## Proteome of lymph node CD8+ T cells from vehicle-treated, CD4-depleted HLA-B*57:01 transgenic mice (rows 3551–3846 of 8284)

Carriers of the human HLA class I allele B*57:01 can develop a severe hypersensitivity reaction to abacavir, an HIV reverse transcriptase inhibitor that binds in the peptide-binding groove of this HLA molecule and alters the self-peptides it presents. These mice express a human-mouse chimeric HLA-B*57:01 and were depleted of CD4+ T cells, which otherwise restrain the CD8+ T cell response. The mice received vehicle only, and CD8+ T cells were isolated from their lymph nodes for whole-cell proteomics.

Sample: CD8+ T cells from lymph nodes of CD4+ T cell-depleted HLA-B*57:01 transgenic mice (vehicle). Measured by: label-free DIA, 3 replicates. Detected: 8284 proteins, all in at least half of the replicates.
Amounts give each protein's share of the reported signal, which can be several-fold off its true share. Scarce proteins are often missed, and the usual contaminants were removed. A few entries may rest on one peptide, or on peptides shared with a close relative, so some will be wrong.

Mitofusin-2 (Mfn2) [Q80U63]: 15 ppm; FYVE, RhoGEF and PH domain-containing protein 3 (Fgd3) [O88842]: 15 ppm; NHL repeat-containing protein 2 (Nhlrc2) [Q8BZW8]: 15 ppm; Interferon-induced protein with tetratricopeptide repeats 3 (Ifit3) [Q64345]: 15 ppm; Non-homologous end-joining factor 1 (Nhej1) [Q3KNJ2]: 15 ppm; Protein strawberry notch homolog 1 (Sbno1) [Q689Z5]: 15 ppm; Mitochondrial potassium channel (Ccdc51) [Q3URS9]: 15 ppm; U6 snRNA-associated Sm-like protein LSm1 (Lsm1) [Q8VC85]: 15 ppm.
Conserved oligomeric Golgi complex subunit 4 (Cog4) [Q8R1U1]: 15 ppm; Leukocyte antigen CD37 (Cd37) [Q61470]: 15 ppm; Dihydroorotate dehydrogenase (quinone), mitochondrial (Dhodh) [O35435]: 15 ppm; Lysophosphatidylserine lipase ABHD12 (Abhd12) [Q99LR1]: 15 ppm; RNA-binding protein 34 (Rbm34) [Q8C5L7]: 15 ppm; [Pyruvate dehydrogenase [acetyl-transferring]]-phosphatase 1, mitochondrial (Pdp1) [Q3UV70]: 15 ppm; La-related protein 4 (Larp4) [Q8BWW4]: 15 ppm; UPF0688 protein C1orf174 homolog (Q80WR5): 15 ppm.
Multiple myeloma tumor-associated protein 2 homolog (Mmtag2) [Q99LX5]: 15 ppm; Protein FAM234A (Fam234a) [Q8C0Z1]: 15 ppm; Mucosa-associated lymphoid tissue lymphoma translocation protein 1 homolog (Malt1) [Q2TBA3]: 15 ppm; Vacuolar protein sorting-associated protein 16 homolog (Vps16) [Q920Q4]: 15 ppm; Protein O-GlcNAcase (Oga) [Q9EQQ9]: 15 ppm; La-related protein 4B (Larp4b) [Q6A0A2]: 15 ppm; Perilipin-3 (Plin3) [Q9DBG5]: 15 ppm; FHF complex subunit HOOK interacting protein 2A (Fhip2a) [Q8CDM8]: 15 ppm.
Serpin B6 (Serpinb6) [Q60854]: 15 ppm; Galactose mutarotase (Galm) [Q8K157]: 15 ppm; G-rich sequence factor 1 (Grsf1) [Q8C5Q4]: 15 ppm; Protein arginine methyltransferase NDUFAF7, mitochondrial (Ndufaf7) [Q9CWG8]: 15 ppm; Protein phosphatase 1A (Ppm1a) [P49443]: 15 ppm; Activating signal cointegrator 1 complex subunit 1 (Ascc1) [Q9D8Z1]: 15 ppm; Palmitoyltransferase ZDHHC13 (Zdhhc13) [Q9CWU2]: 15 ppm; M-phase phosphoprotein 8 (Mphosph8) [Q3TYA6]: 15 ppm.
Nucleolar complex protein 4 homolog (Noc4l) [Q8BHY2]: 15 ppm; Lysophospholipid acyltransferase LPCAT4 (Lpcat4) [Q6NVG1]: 15 ppm; Alpha-mannosidase 2 (Man2a1) [P27046]: 15 ppm; Zinc finger protein 143 (Znf143) [O70230]: 15 ppm; Receptor-transporting protein 4 (Rtp4) [Q9ER80]: 15 ppm; Transcription factor JunD (Jund) [P15066]: 15 ppm; General transcription and DNA repair factor IIH helicase/translocase subunit XPB (Ercc3) [P49135]: 15 ppm; Probable helicase senataxin (Setx) [A2AKX3]: 15 ppm.
Sequestosome-1 (Sqstm1) [Q64337]: 15 ppm; Ras-related protein Rab-7L1 (Rab29) [Q91YQ1]: 15 ppm; Ubiquitin domain-containing protein UBFD1 (Ubfd1) [Q78JW9]: 15 ppm; Transcription factor Sp4 (Sp4) [Q62445]: 15 ppm; Ribosomal protein S6 kinase alpha-4 (Rps6ka4) [Q9Z2B9]: 15 ppm; Bromodomain-containing protein 9 (Brd9) [Q3UQU0]: 15 ppm; E3 ubiquitin-protein ligase CBL-B (Cblb) [Q3TTA7]: 15 ppm; Calcium/calmodulin-dependent protein kinase type II subunit gamma (Camk2g) [Q923T9]: 14 ppm.
Splicing factor C9orf78 homolog (Q3TQI7): 14 ppm; Arylsulfatase B (Arsb) [P50429]: 14 ppm; Conserved oligomeric Golgi complex subunit 3 (Cog3) [Q8CI04]: 14 ppm; InaD-like protein (Patj) [Q63ZW7]: 14 ppm; Mitochondrial import inner membrane translocase subunit Tim10 B (Timm10b) [Q9WV96]: 14 ppm; Phospholipase A and acyltransferase 3 (Plaat3) [Q8R3U1]: 14 ppm; Runt-related transcription factor 1 (Runx1) [Q03347]: 14 ppm; Pyruvate carboxylase, mitochondrial (Pc) [Q05920]: 14 ppm.
Uncharacterized protein FAM241A (Fam241a) [Q9CZL2]: 14 ppm; Lysine-specific demethylase 3B (Kdm3b) [Q6ZPY7]: 14 ppm; Protein FAM169B (Fam169b) [Q8CHT6]: 14 ppm; Phosphatidylinositol 4-kinase alpha (Pi4ka) [E9Q3L2]: 14 ppm; Ubiquitin-like protein 7 (Ubl7) [Q91W67]: 14 ppm; YEATS domain-containing protein 4 (Yeats4) [Q9CR11]: 14 ppm; PHD finger protein 1 (Phf1) [Q9Z1B8]: 14 ppm; Ig heavy chain V region 1-62-3 (Ighv1-62-3/Ighv1-72) [P01754]: 14 ppm.
Outer dense fiber protein 2 (Odf2) [A3KGV1]: 14 ppm; Mediator of RNA polymerase II transcription subunit 12 (Med12) [A2AGH6]: 14 ppm; eEF1A lysine and N-terminal methyltransferase (Mettl13) [Q91YR5]: 14 ppm; Large ribosomal subunit protein uL11m (Mrpl11) [Q9CQF0]: 14 ppm; Vesicle-associated membrane protein 7 (Vamp7) [P70280]: 14 ppm; INO80 complex subunit B (Ino80b) [Q99PT3]: 14 ppm; Transcription factor Gibbin (Ahdc1) [Q6PAL7]: 14 ppm; Syntaxin-binding protein 3 (Stxbp3) [Q60770]: 14 ppm.
Vacuolar protein sorting-associated protein 18 homolog (Vps18) [Q8R307]: 14 ppm; Heparin cofactor 2 (Serpind1) [P49182]: 14 ppm; Small ribosomal subunit protein mS40 (Mrps18b) [Q99N84]: 14 ppm; Fibroblast growth factor 1 (Fgf1) [P61148]: 14 ppm; Interferon-related developmental regulator 1 (Ifrd1) [P19182]: 14 ppm; T-complex protein 1 subunit zeta-2 (Cct6b) [Q61390]: 14 ppm; Nesprin-1 (Syne1) [Q6ZWR6]: 14 ppm; Nuclear envelope integral membrane protein 2 (Nemp2) [Q8CB65]: 14 ppm.
NF-kappa-B-repressing factor (Nkrf) [Q8BY02]: 14 ppm; Regulator of nonsense transcripts 2 (Upf2) [A2AT37]: 14 ppm; NADH dehydrogenase [ubiquinone] 1 alpha subcomplex assembly factor 2 (Ndufaf2) [Q59J78]: 14 ppm; PAN2-PAN3 deadenylation complex subunit Pan3 (Pan3) [Q640Q5]: 14 ppm; Protein LZIC (Lzic) [Q8K3C3]: 14 ppm; U8 snoRNA-decapping enzyme (Nudt16) [Q6P3D0]: 14 ppm; Biogenesis of lysosome-related organelles complex 1 subunit 1 (Bloc1s1) [O55102]: 14 ppm; Zinc finger protein 652 (Znf652) [Q5DU09]: 14 ppm.
Vacuolar protein sorting-associated protein 11 homolog (Vps11) [Q91W86]: 14 ppm; CD44 antigen (Cd44) [P15379]: 14 ppm; Regulator of microtubule dynamics protein 1 (Rmdn1) [Q9DCV4]: 14 ppm; SLAIN motif-containing protein 2 (Slain2) [Q8CI08]: 14 ppm; Vacuolar protein sorting-associated protein 26A (Vps26a) [P40336]: 14 ppm; Probable leucine--tRNA ligase, mitochondrial (Lars2) [Q8VDC0]: 14 ppm; E3 ubiquitin-protein ligase HECTD1 (Hectd1) [Q69ZR2]: 14 ppm; Zinc finger protein 335 (Znf335) [A2A5K6]: 14 ppm.
Myeloid leukemia factor 2 (Mlf2) [Q99KX1]: 14 ppm; Vacuolar ATPase assembly protein VMA22 (Vma22) [Q8VE99]: 14 ppm; 3'-5' RNA helicase YTHDC2 (Ythdc2) [B2RR83]: 14 ppm; KH domain-containing RNA-binding protein QKI (Qki) [Q9QYS9]: 14 ppm; Type 2 phosphatidylinositol 4,5-bisphosphate 4-phosphatase (Pip4p2) [Q9CZX7]: 14 ppm; E3 ubiquitin-protein ligase HERC2 (Herc2) [Q4U2R1]: 14 ppm; Inactive phospholipase C-like protein 2 (Plcl2) [Q8K394]: 14 ppm; GPI-anchor transamidase component PIGT (Pigt) [Q8BXQ2]: 14 ppm.
DCN1-like protein 3 (Dcun1d3) [Q8K0V2]: 14 ppm; Ras-related protein Rab-6B (Rab6b) [P61294]: 14 ppm; Phosphoinositide-3-kinase-interacting protein 1 (Pik3ip1) [Q7TMJ8]: 14 ppm; Leucine zipper transcription factor-like protein 1 (Lztfl1) [Q9JHQ5]: 14 ppm; WD repeat-containing protein 74 (Wdr74) [Q8VCG3]: 14 ppm; Aprataxin and PNK-like factor (Aplf) [Q9D842]: 14 ppm; Guanine nucleotide-binding protein G(I)/G(S)/G(O) subunit gamma-12 (Gng12) [Q9DAS9]: 14 ppm; ATPase family AAA domain-containing protein 2 (Atad2) [Q8CDM1]: 14 ppm.
Zinc finger ZZ-type and EF-hand domain-containing protein 1 (Zzef1) [Q5SSH7]: 14 ppm; Mitogen-activated protein kinase kinase kinase 9 (Map3k9) [Q3U1V8]: 14 ppm; Small ribosomal subunit protein bS1m (Mrps28) [Q9CY16]: 14 ppm; DnaJ homolog subfamily A member 4 (Dnaja4) [Q9JMC3]: 14 ppm; Cytochrome c oxidase assembly protein COX20, mitochondrial (Cox20) [Q9D7J4]: 14 ppm; Small acidic protein (Smap) [Q9R0P4]: 14 ppm; Mitochondrial import inner membrane translocase subunit Tim17-B (Timm17b) [Q9Z0V7]: 14 ppm; Polyphosphoinositide phosphatase (Fig4) [Q91WF7]: 14 ppm.
Methanethiol oxidase (Selenbp1) [P17563]: 14 ppm; CAAX prenyl protease 2 (Rce1) [P57791]: 14 ppm; Stromal membrane-associated protein 1 (Smap1) [Q91VZ6]: 14 ppm; Dual specificity tyrosine-phosphorylation-regulated kinase 1A (Dyrk1a) [Q61214]: 14 ppm; Protein BANP (Banp) [Q8VBU8]: 14 ppm; WASH complex subunit 1 (Washc1) [Q8VDD8]: 14 ppm; Mitochondrial outer membrane protein SLC25A46 (Slc25a46) [Q9CQS4]: 14 ppm; Sarcolemmal membrane-associated protein (Slmap) [Q3URD3]: 14 ppm.
5'-3' exonuclease PLD4 (Pld4) [Q8BG07]: 14 ppm; Dihydropyrimidinase-related protein 1 (Crmp1) [P97427]: 14 ppm; Mitotic spindle assembly checkpoint protein MAD2A (Mad2l1) [Q9Z1B5]: 14 ppm; Dipeptidyl peptidase 2 (Dpp7) [Q9ET22]: 14 ppm; WD repeat-containing protein 44 (Wdr44) [Q6NVE8]: 14 ppm; Acyl-coenzyme A thioesterase THEM4 (Them4) [Q3UUI3]: 14 ppm; ATP-binding cassette sub-family A member 2 (Abca2) [P41234]: 14 ppm; Glutaryl-CoA dehydrogenase, mitochondrial (Gcdh) [Q60759]: 14 ppm.
Transforming acidic coiled-coil-containing protein 1 (Tacc1) [Q6Y685]: 14 ppm; tRNA wybutosine-synthesizing protein 5 (Tyw5) [A2RSX7]: 14 ppm; Vacuolar protein sorting-associated protein 41 homolog (Vps41) [Q5KU39]: 14 ppm; ATPase MORC2A (Morc2a) [Q69ZX6]: 14 ppm; Trimethylguanosine synthase (Tgs1) [Q923W1]: 14 ppm; Cullin-4A (Cul4a) [Q3TCH7]: 14 ppm; Serine/threonine-protein kinase SIK3 (Sik3) [Q6P4S6]: 14 ppm; U6 snRNA-associated Sm-like protein LSm7 (Lsm7) [Q9CQQ8]: 14 ppm.
Triokinase/FMN cyclase (Tkfc) [Q8VC30]: 14 ppm; DNA replication factor Cdt1 (Cdt1) [Q8R4E9]: 14 ppm; GA-binding protein subunit beta-2 (Gabpb2) [P81069]: 14 ppm; Transmembrane 9 superfamily member 1 (Tm9sf1) [Q9DBU0]: 14 ppm; ADP-ribosylation factor 6 (Arf6) [P62331]: 14 ppm; FAD synthase (Flad1) [Q8R123]: 14 ppm; Small ribosomal subunit protein uS9m (Mrps9) [Q9D7N3]: 14 ppm; Polypeptide N-acetylgalactosaminyltransferase 2 (Galnt2) [Q6PB93]: 14 ppm.
Ceramide transfer protein (Cert1) [Q9EQG9]: 14 ppm; DNA mismatch repair protein Mlh1 (Mlh1) [Q9JK91]: 14 ppm; Ubiquitin-associated protein 1 (Ubap1) [Q8BH48]: 14 ppm; Protein FAM114A2 (Fam114a2) [Q8VE88]: 14 ppm; Gamma-soluble NSF attachment protein (Napg) [Q9CWZ7]: 14 ppm; ATP-binding cassette sub-family G member 1 (Abcg1) [Q64343]: 14 ppm; Transport and Golgi organization 2 homolog (Tango2) [P54797]: 14 ppm; Translation machinery-associated protein 7 (Tma7) [Q8K003]: 14 ppm.
NADH-cytochrome b5 reductase 1 (Cyb5r1) [Q9DB73]: 14 ppm; G patch domain-containing protein 8 (Gpatch8) [A2A6A1]: 14 ppm; Etoposide-induced protein 2.4 (Ei24) [Q61070]: 14 ppm; Sialoadhesin (Siglec1) [Q62230]: 14 ppm; Large ribosomal subunit protein bL34m (Mrpl34) [Q99N91]: 14 ppm; Bifunctional 3'-5' exonuclease/ATP-dependent helicase WRN (Wrn) [O09053]: 14 ppm; SNARE-associated protein Snapin (Snapin) [Q9Z266]: 14 ppm; GDP-D-glucose phosphorylase 1 (Gdpgp1) [Q3TLS3]: 14 ppm.
Transcription initiation factor TFIID subunit 6 (Taf6) [Q62311]: 14 ppm; Beta-centractin (Actr1b) [Q8R5C5]: 14 ppm; GATOR2 complex protein WDR24 (Wdr24) [Q8CFJ9]: 14 ppm; Protein PALS2 (Pals2) [Q9JLB0]: 14 ppm; SOSS complex subunit C (Inip) [Q3TXT3]: 14 ppm; General transcription factor IIH subunit 4 (Gtf2h4) [O70422]: 14 ppm; 3'-5' exoribonuclease HELZ2 (Helz2) [E9QAM5]: 14 ppm; Swi5-dependent recombination DNA repair protein 1 homolog (Sfr1) [Q8BP27]: 14 ppm.
Folylpolyglutamate synthase, mitochondrial (Fpgs) [P48760]: 14 ppm; Prolyl-tRNA synthetase associated domain-containing protein 1 (Prorsd1) [Q9D820]: 14 ppm; ATPase inhibitor, mitochondrial (Atp5if1) [O35143]: 14 ppm; Protein farnesyltransferase subunit beta (Fntb) [Q8K2I1]: 14 ppm; Dol-P-Glc:Glc(2)Man(9)GlcNAc(2)-PP-Dol alpha-1,2-glucosyltransferase (Alg10b) [Q3UGP8]: 14 ppm; Histone deacetylase 3 (Hdac3) [O88895]: 14 ppm; Telomerase Cajal body protein 1 (Wrap53) [Q8VC51]: 14 ppm; Transcription initiation factor TFIID subunit 12 (Taf12) [Q8VE65]: 14 ppm.
Protein TANC1 (Tanc1) [Q0VGY8]: 14 ppm; ER membrane protein complex subunit 3 (Emc3) [Q99KI3]: 14 ppm; Uracil phosphoribosyltransferase homolog (Uprt) [B1AVZ0]: 14 ppm; Triple functional domain protein (Trio) [Q0KL02]: 14 ppm; Huntingtin (Htt) [P42859]: 14 ppm; Dystrophin (Dmd) [P11531]: 14 ppm; DNA-directed RNA polymerase III subunit RPC8 (Polr3h) [Q9D2C6]: 14 ppm; Myc-associated zinc finger protein (Maz) [P56671]: 13 ppm.
Sodium channel modifier 1 (Scnm1) [Q8K136]: 13 ppm; Ribosomal RNA processing protein 36 homolog (Rrp36) [Q3UFY0]: 13 ppm; RAC-alpha serine/threonine-protein kinase (Akt1) [P31750]: 13 ppm; Heterogeneous nuclear ribonucleoprotein H (Hnrnph1) [O35737]: 13 ppm; GEL complex subunit OPTI (Rab5if) [Q9CQT9]: 13 ppm; Ribosome quality control complex subunit NEMF (Nemf) [Q8CCP0]: 13 ppm; Retrovirus-related Env polyprotein from Fv-4 locus (Fv4) [P11370]: 13 ppm; Small ribosomal subunit protein uS3m (Mrps24) [Q9CQV5]: 13 ppm.
Structural maintenance of chromosomes protein 2 (Smc2) [Q8CG48]: 13 ppm; Alkyldihydroxyacetonephosphate synthase, peroxisomal (Agps) [Q8C0I1]: 13 ppm; Mitochondrial coenzyme A diphosphatase NUDT8 (Nudt8) [Q9CR24]: 13 ppm; Protein CDV3 (Cdv3) [Q4VAA2]: 13 ppm; Acyl-coenzyme A thioesterase 8 (Acot8) [P58137]: 13 ppm; 2-(3-amino-3-carboxypropyl)histidine synthase subunit 2 (Dph2) [Q9CR25]: 13 ppm; Zinc finger protein 296 (Znf296) [E9Q6W4]: 13 ppm; Exosome complex component RRP4 (Exosc2) [Q8VBV3]: 13 ppm.
Zinc finger MYND domain-containing protein 11 (Zmynd11) [Q8R5C8]: 13 ppm; UPF0488 protein C8orf33 homolog (Q3U6N9): 13 ppm; Alpha-1,3/1,6-mannosyltransferase ALG2 (Alg2) [Q9DBE8]: 13 ppm; Exostosin-2 (Ext2) [P70428]: 13 ppm; Condensin-2 complex subunit H2 (Ncaph2) [Q8BSP2]: 13 ppm; Ubiquitin conjugation factor E4 B (Ube4b) [Q9ES00]: 13 ppm; Protein phosphatase PTC7 homolog (Pptc7) [Q6NVE9]: 13 ppm; DENN domain-containing protein 4C (Dennd4c) [A6H8H2]: 13 ppm.
Probable cysteine--tRNA ligase, mitochondrial (Cars2) [Q8BYM8]: 13 ppm; Mediator of RNA polymerase II transcription subunit 27 (Med27) [Q9DB40]: 13 ppm; Anaphase-promoting complex subunit 10 (Anapc10) [Q8K2H6]: 13 ppm; N-alpha-acetyltransferase 40 (Naa40) [Q8VE10]: 13 ppm; tRNA (guanine(27)-N(2))-dimethyltransferase (Trmt1l) [A2RSY6]: 13 ppm; ATP-dependent RNA helicase DHX33 (Dhx33) [Q80VY9]: 13 ppm; Zinc finger protein ZPR1 (Zpr1) [Q62384]: 13 ppm; Zinc finger and BTB domain-containing protein 7A (Zbtb7a) [O88939]: 13 ppm.
Transmembrane protein 230 (Tmem230) [Q8CIB6]: 13 ppm; p53 and DNA damage-regulated protein 1 (Pdrg1) [P59048]: 13 ppm; Dual specificity mitogen-activated protein kinase kinase 2 (Map2k2) [Q63932]: 13 ppm; CTD nuclear envelope phosphatase 1 (Ctdnep1) [Q3TP92]: 13 ppm; DnaJ homolog subfamily C member 11 (Dnajc11) [Q5U458]: 13 ppm; General transcription factor IIH subunit 1 (Gtf2h1) [Q9DBA9]: 13 ppm; Kynurenine--oxoglutarate transaminase 1 (Kyat1) [Q8BTY1]: 13 ppm; DNA helicase B (Helb) [Q6NVF4]: 13 ppm.
Glucose-fructose oxidoreductase domain-containing protein 1 (Gfod1) [Q3UHD2]: 13 ppm; Translation initiation factor eIF2B subunit alpha (Eif2b1) [Q99LC8]: 13 ppm; Metastasis-associated protein MTA1 (Mta1) [Q8K4B0]: 13 ppm; Transcription factor E4F1 (E4f1) [Q8CCE9]: 13 ppm; Synaptosomal-associated protein 29 (Snap29) [Q9ERB0]: 13 ppm; TNF receptor-associated factor 2 (Traf2) [P39429]: 13 ppm; tRNA-specific adenosine deaminase 2 (Adat2) [Q6P6J0]: 13 ppm; Histone-lysine N-methyltransferase SUV39H1 (Suv39h1) [O54864]: 13 ppm.
Regulator of G-protein signaling 3 (Rgs3) [Q9DC04]: 13 ppm; Zinc finger CCCH domain-containing protein 14 (Zc3h14) [Q8BJ05]: 13 ppm; Splicing factor YJU2 (Yju2) [Q9D6J3]: 13 ppm; Fascin (Fscn1) [Q61553]: 13 ppm; Protein Wiz (Wiz) [O88286]: 13 ppm; Cullin-2 (Cul2) [Q9D4H8]: 13 ppm; E3 ubiquitin-protein ligase makorin-2 (Mkrn2) [Q9ERV1]: 13 ppm; PHD finger protein 14 (Phf14) [Q9D4H9]: 13 ppm.
Long-chain-fatty-acid--CoA ligase 4 (Acsl4) [Q9QUJ7]: 13 ppm; MRG/MORF4L-binding protein (Mrgbp) [Q9DAT2]: 13 ppm; Calpain-7 (Capn7) [Q9R1S8]: 13 ppm; Probable JmjC domain-containing histone demethylation protein 2C (Jmjd1c) [Q69ZK6]: 13 ppm; Nonsense-mediated mRNA decay factor SMG8 (Smg8) [Q8VE18]: 13 ppm; Sterol O-acyltransferase 1 (Soat1) [Q61263]: 13 ppm; Tetratricopeptide repeat protein 39B (Ttc39b) [Q8BYY4]: 13 ppm; Inversin (Invs) [O89019]: 13 ppm.
Steryl-sulfatase (Sts) [P50427]: 13 ppm; F-box/LRR-repeat protein 8 (Fbxl8) [Q8CIG9]: 13 ppm; CTD small phosphatase-like protein 2 (Ctdspl2) [Q8BG15]: 13 ppm; Rho GTPase-activating protein 26 (Arhgap26) [Q6ZQ82]: 13 ppm; Non-structural maintenance of chromosomes element 1 homolog (Nsmce1) [Q9D720]: 13 ppm; Integrator complex subunit 7 (Ints7) [Q7TQK1]: 13 ppm; NF-kappa-B inhibitor-like protein 1 (Nfkbil1) [O88995]: 13 ppm; Sideroflexin-2 (Sfxn2) [Q925N2]: 13 ppm.
Ras-related C3 botulinum toxin substrate 2 (Rac2) [Q05144]: 13 ppm; Sterile alpha motif domain-containing protein 1 (Samd1) [D3YXK1]: 13 ppm; Elongator complex protein 6 (Elp6) [Q8BK75]: 13 ppm; Torsin-2A (Tor2a) [Q8R1J9]: 13 ppm; Alpha-ketoglutarate-dependent dioxygenase alkB homolog 3 (Alkbh3) [Q8K1E6]: 13 ppm; STE20-related kinase adapter protein alpha (Strada) [Q3UUJ4]: 13 ppm; Rho-related GTP-binding protein RhoF (Rhof) [Q8BYP3]: 13 ppm; Protein PAT1 homolog 1 (Patl1) [Q3TC46]: 13 ppm.
Regulator of microtubule dynamics protein 3 (Rmdn3) [Q3UJU9]: 13 ppm; Twinfilin-1 (Twf1) [Q91YR1]: 13 ppm; Signal transducer and activator of transcription 5A (Stat5a) [P42230]: 13 ppm; CST complex subunit CTC1 (Ctc1) [Q5SUQ9]: 13 ppm; Metallophosphoesterase 1 (Mppe1) [Q80XL7]: 13 ppm; Cysteine-rich protein 2 (Crip2) [Q9DCT8]: 13 ppm; Zinc finger MYM-type protein 2 (Zmym2) [Q9CU65]: 13 ppm; E3 ubiquitin-protein ligase NEDD4-like (Nedd4l) [Q8CFI0]: 13 ppm.
60S ribosomal export protein NMD3 (Nmd3) [Q99L48]: 13 ppm; Nuclear receptor coactivator 2 (Ncoa2) [Q61026]: 13 ppm; KH homology domain-containing protein 4 (Khdc4) [Q3TCX3]: 13 ppm; Zinc finger protein 830 (Znf830) [Q8R1N0]: 13 ppm; PHD finger protein 10 (Phf10) [Q9D8M7]: 13 ppm; Breast cancer metastasis-suppressor 1 homolog (Brms1) [Q99N20]: 13 ppm; Regulation of nuclear pre-mRNA domain-containing protein 1A (Rprd1a) [Q8VDS4]: 13 ppm; Erlin-2 (Erlin2) [Q8BFZ9]: 13 ppm.
NF-kappa-B inhibitor beta (Nfkbib) [Q60778]: 13 ppm; Protein MON2 homolog (Mon2) [Q80TL7]: 13 ppm; Protein ABHD15 (Abhd15) [Q5F2F2]: 13 ppm; Mitogen-activated protein kinase kinase kinase 3 (Map3k3) [Q61084]: 13 ppm; Myosin-6 (Myh6) [Q02566]: 13 ppm; FAST kinase domain-containing protein 5, mitochondrial (Fastkd5) [Q7TMV3]: 13 ppm; Phosphatidylinositol 5-phosphate 4-kinase type-2 alpha (Pip4k2a) [O70172]: 13 ppm; Vacuolar protein sorting-associated protein 33A (Vps33a) [Q9D2N9]: 13 ppm.